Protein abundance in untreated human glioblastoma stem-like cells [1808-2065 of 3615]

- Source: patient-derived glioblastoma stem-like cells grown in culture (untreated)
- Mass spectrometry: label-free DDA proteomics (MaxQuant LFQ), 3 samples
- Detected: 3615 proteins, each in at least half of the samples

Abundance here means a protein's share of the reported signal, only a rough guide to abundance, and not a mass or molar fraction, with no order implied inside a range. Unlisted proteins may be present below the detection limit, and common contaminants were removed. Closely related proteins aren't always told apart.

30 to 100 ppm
gene name	accession
ACOT2/ACOT1	P49753
ACY1	Q03154
ADD3	Q9UEY8
ALDH1L2	Q3SY69
ANO8	Q9HCE9
AP1G1	O43747
AP2A2	O94973
AP3B1	O00203
APOO	Q9BUR5
ARF6	P62330
ARL1	P40616
ARL2BP	Q9Y2Y0
ARPC5L	Q9BPX5
ASPH	Q12797
ATAD1	Q8NBU5
ATG3	Q9NT62
ATP6AP1	Q15904
BAG2	O95816
BCAS2	O75934
BCKDHB	P21953
BDH2	Q9BUT1
BIN1	O00499
BUD31	P41223
C11orf98	E9PRG8
CAB39	Q9Y376
CAP2	P40123
CCDC124	Q96CT7
CCDC134	Q9H6E4
CCDC25	Q86WR0
CD99	P14209
CDK11B/CDK11A	P21127
CEBPZ	Q03701
CELF2	O95319
CHERP	Q8IWX8
CHMP5	Q9NZZ3
CISD1	Q9NZ45
CKS2	P33552
CLGN	O14967
CNTN1	Q12860
COA3	Q9Y2R0
COA6	Q5JTJ3
COPG2	Q9UBF2
CORO1B	Q9BR76
CPOX	P36551
CPSF1	Q10570
CPSF3	Q9UKF6
CSK	P41240
CSPG4	Q6UVK1
CSTF1	Q05048
CTNND1	O60716
CWC27	Q6UX04
DBNL	Q9UJU6
DCK	P27707
DDX20	Q9UHI6
DDX27	Q96GQ7
DDX39A	O00148
DDX46	Q7L014
DDX56	Q9NY93
DENR	O43583
DIABLO	Q9NR28
DNAJA3	Q96EY1
DNM1L	O00429
DPH5	Q9H2P9
DRAP1	Q14919
DYNC1LI2	O43237
DYNLRB1	Q9NP97
EIF2B3	Q9NR50
EIF2B4	Q9UI10
ELP1	O95163
ENO3	P13929
ENPP4	Q9Y6X5
EPN2	I3L2B2
ERI1	Q8IV48
EXOSC3	Q9NQT5
FAHD1	Q6P587
FHL1	Q13642
FLNB	O75369
FN3KRP	Q9HA64
FNTB	P49356
FTL	P02792
GAPVD1	Q14C86
GATC	O43716
GGCT	O75223
GIGYF2	Q6Y7W6
GINS2	Q9Y248
GIT1	Q9Y2X7
GLB1	P16278
GLG1	Q92896
GNB4	Q9HAV0
GNL1	P36915
GPC1	P35052
GPD1L	Q8N335
GPKOW	Q92917
GSN	P06396
GTPBP1	O00178
GUK1	Q16774
GUSB	P08236
HEATR1	Q9H583
HEXA	P06865
HIKESHI	Q53FT3
HMGN3	Q15651
HMOX2	P30519
HPF1	Q9NWY4
IFT27	Q9BW83
ILVBL	A1L0T0
INTS3	Q68E01
JMJD6	Q6NYC1
KCTD15	Q96SI1
KMT2C	Q8NEZ4
LANCL1	O43813
LPL	P06858
MAIP1	Q8WWC4
MEPCE	Q7L2J0
MFGE8	Q08431
MICOS13	Q5XKP0
MMS19	Q96T76
MPI	P34949
MRE11	P49959
MRPL15	Q9P015
MRPL24	Q96A35
MRPL40	Q9NQ50
MRPL43	Q8N983
MRPL49	Q13405
MRPL58	Q14197
MRPS27	Q92552
MRPS31	Q92665
MRPS6	P82932
MRPS7	Q9Y2R9
MRPS9	P82933
MT-RNR2	Q8IVG9
MTA1	Q13330
MTREX	P42285
NCAPH	Q15003
NCBP2	P52298
NCDN	Q9UBB6
NDUFS5	O43920
NDUFV2	P19404
NEK9	Q8TD19
NELFA	Q9H3P2
NFU1	Q9UMS0
NIP7	Q9Y221
NOL6	Q9H6R4
NTMT1	Q9BV86
NTPCR	Q9BSD7
NUDT1	P36639
NUDT9	Q9BW91
NUFIP2	Q7Z417
NUP214	P35658
NUP54	Q7Z3B4
NUP58	Q9BVL2
NUP88	Q99567
NUP98	P52948
OSBP	P22059
OTUD6B	Q8N6M0
OXA1L	Q15070
OXSR1	O95747
P2RX7	Q99572
PAIP1	Q9H074
PCM1	Q15154
PCSK1N	Q9UHG2
PDCD11	Q14690
PDS5B	Q9NTI5
PDXK	O00764
PITRM1	Q5JRX3
PLS1	Q14651
PNMA2	Q9UL42
PNPT1	Q8TCS8
POFUT1	Q9H488
POLR2H	P52434
POM121C	A8CG34
PPP2R5D	Q14738
PPP3CA/PPP3CB	Q08209
PPP6R3	Q5H9R7
PREPL	Q4J6C6
PRPF31	Q8WWY3
PRPF4	O43172
PRPF6	O94906
PRRC2C	Q9Y520
PTPN1	P18031
PURA	Q00577
PWP2	Q15269
QDPR	P09417
RAD21	O60216
RALGAPB	Q86X10
RAP2C	Q9Y3L5
RAVER1	Q8IY67
RBM12B	Q8IXT5
RBM15	Q96T37
RBM38/RBM24	Q9H0Z9
RER1	O15258
RHOT2	Q8IXI1
RMDN1	Q96DB5
RPE	Q96AT9
RPP25L	Q8N5L8
RPS6KA1	Q15418
SARM1	Q6SZW1
SART3	Q15020
SCFD1	Q8WVM8
SCLY	Q96I15
SCP2	P22307
SCRIB	Q14160
SCRN1	Q12765
SDF4	Q9BRK5
SEC11A	P67812
SEC14L2	O76054
SEC23A	Q15436
SEC23IP	Q9Y6Y8
SEL1L	Q9UBV2
SEPTIN3	Q9UH03
SGK3	Q96BR1
SLC2A1	P11166
SLC38A2	Q96QD8
SLC4A1AP	Q9BWU0
SMARCA4	P51532
SMARCAD1	Q9H4L7
SMCHD1	A6NHR9
SMG1	Q96Q15
SMNDC1	O75940
SPAG9	O60271
SPC24	Q8NBT2
SRPK2	P78362
STAM	Q92783
STAT1	P42224
TEX10	Q9NXF1
THOC2	Q8NI27
THOC3	Q96J01
THUMPD1	Q9NXG2
TKFC	Q3LXA3
TLN2	Q9Y4G6
TMED2	Q15363
TMED4	Q7Z7H5
TMED5	Q9Y3A6
TMX4	Q9H1E5
TPMT	P51580
TRIM25	Q14258
TRMT10C	Q7L0Y3
TRMT6	Q9UJA5
TSPAN6	O43657
TSR1	Q2NL82
TWF1	Q12792
TXNRD2	Q9NNW7
UBE2C	O00762
UBE2O	Q9C0C9
UBE2S	Q16763
UBQLN2	Q9UHD9
UBR7	Q8N806
UBTF	P17480
UCK2	Q9BZX2
UFD1	Q92890
UGT8	Q16880
UHRF1	Q96T88
VPS26A	O75436
VPS45	Q9NRW7
VTA1	Q9NP79
WASHC5	Q12768
WBP11	Q9Y2W2
WDR36	Q8NI36
WDR75	Q8IWA0